**Drosophila melanogaster Dmel\CG13321, RE03883p [Q7JZZ3]**

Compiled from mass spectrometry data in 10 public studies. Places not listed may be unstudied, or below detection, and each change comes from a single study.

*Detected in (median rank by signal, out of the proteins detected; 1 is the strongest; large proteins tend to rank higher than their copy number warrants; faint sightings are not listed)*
• midgut [no. 140 of 1400 (3 studies, 94 to 310)]
• larva [no. 290 of 5100 (2 studies, 290 to 300)]
• prepupa [no. 350 of 6900 (1 study)]
• whole body [no. 550 of 4300 (2 studies, 290 to 800)]
• flight muscle [no. 1200 of 2200 (1 study)]
• testis [no. 3100 of 5700 (1 study)]

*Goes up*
• POLγ exonuclease-deficient mtDNA mutator vs tamas wild-type control — fat body of third instar Drosophila melanogaster larvae — 3.6-fold (n=4)
• P. entomophila infection (16 h) vs uninfected — dissected guts of adult female Drosophila melanogaster — 1.8-fold (n=5)

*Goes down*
• Lsp2 knockdown vs control — Drosophila melanogaster prepupae — 2.5-fold (n=6)